## CHLRE_06g284750v5 (Tr-type G domain-containing protein), Chlamydomonas reinhardtii

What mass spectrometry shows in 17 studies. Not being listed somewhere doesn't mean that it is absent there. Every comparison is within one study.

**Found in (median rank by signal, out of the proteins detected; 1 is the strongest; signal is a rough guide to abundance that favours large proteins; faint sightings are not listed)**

- cultured cells — rank 660 of 2400 (14 studies, middle half 560 to 730)

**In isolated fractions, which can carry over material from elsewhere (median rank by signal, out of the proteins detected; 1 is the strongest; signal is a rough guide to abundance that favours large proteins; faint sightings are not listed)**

- cilia — rank 110 of 1100 (1 study)
- cultured cells, membranes — rank 230 of 1800 (1 study)
- cultured cells, thylakoids — rank 430 of 2200 (1 study)